## Ppwd1, Peptidylprolyl isomerase domain and WD repeat containing 1 (Predicted), Rattus norvegicus

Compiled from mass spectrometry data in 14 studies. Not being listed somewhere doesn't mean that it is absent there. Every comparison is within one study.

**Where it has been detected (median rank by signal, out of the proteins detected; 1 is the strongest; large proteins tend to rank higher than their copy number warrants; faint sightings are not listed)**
- heart primordium: no. 1200 of 7200 (1 study)
- thymus: no. 1200 of 3800 (1 study)
- primitive heart tube: no. 1700 of 7100 (1 study)
- R28 cells: no. 1900 of 4200 (1 study)
- astrocytes: no. 1900 of 3700 (1 study)
- INS-1E cells: no. 4300 of 10000 (1 study)
- heart: no. 3600 of 6700 (1 study)
- NR8383 cells: no. 3400 of 6000 (1 study)
- neurointermediate lobe of pituitary: no. 4000 of 7400 (2 studies, 3600 to 4300)
- cultured neuronal cells: no. 3900 of 6300 (1 study)
- bone marrow mesenchymal stromal cells: no. 4700 of 7300 (1 study)
- kidney: no. 5000 of 7600 (2 studies, 4900 to 5200)

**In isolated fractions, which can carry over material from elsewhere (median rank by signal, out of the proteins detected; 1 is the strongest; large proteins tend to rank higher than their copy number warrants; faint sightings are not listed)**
- INS-1E cells, nucleus: no. 1500 of 9300 (1 study)

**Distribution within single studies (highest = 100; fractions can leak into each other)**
- fractions of INS-1E cells: nucleus 100, whole 17, membranes 15, cytoplasm 9

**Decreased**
- 1 day of differentiation vs undifferentiated myoblasts [membrane-enriched fraction of rat L6 myoblast cell line differentiated into myotubes]: 1.6x (n=3)
- 3 days of differentiation vs undifferentiated myoblasts [membrane-enriched fraction of rat L6 myoblast cell line differentiated into myotubes]: 1.6x (n=3)

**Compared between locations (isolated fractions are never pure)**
- cytoplasm vs total lysate [Rattus norvegicus INS-1E cells]: 2.3x lower (n=3)
- nucleus vs total lysate [Rattus norvegicus INS-1E cells]: 5.6x higher (n=3)